# 2-aminobenzoylacetyl-CoA thioesterase (pqsE) in Pseudomonas aeruginosa

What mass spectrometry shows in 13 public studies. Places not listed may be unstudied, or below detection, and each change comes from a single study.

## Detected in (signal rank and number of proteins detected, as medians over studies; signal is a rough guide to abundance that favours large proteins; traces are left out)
- cultured cells; #1000 of 2800 (11 studies, middle half 820 to 1400)

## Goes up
- Pseudomonas aeruginosa PA14 cultures | GcL lactonase vs inactive SsoPox 5A8 | 20x (n=4)

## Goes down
- Pseudomonas aeruginosa clinical isolate LESlike1 grown in cation-adjusted Mueller-Hinton broth | hydrogen peroxide (2 h) vs untreated 2 h control | 2x (n=4)
- Pseudomonas aeruginosa cultured in LB medium to early stationary phase | oxaborole-resistant mutant 11 vs wild type | 1.8x (n=4)
- Pseudomonas aeruginosa UCBPP-PA14 cells in MOPS minimal medium | nutrient-replete growth vs 48 h nitrogen starvation | 3x (n=4)
- Pseudomonas aeruginosa PAO1 cells | 10 µM D3 vs DMSO | 1.9x (n=4)

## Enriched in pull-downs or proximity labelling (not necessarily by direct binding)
- probe-labelled, biotin-enriched proteins from Pseudomonas aeruginosa PAO1 cells | heme probe IW02 vs DMSO | 2.3x (n=4)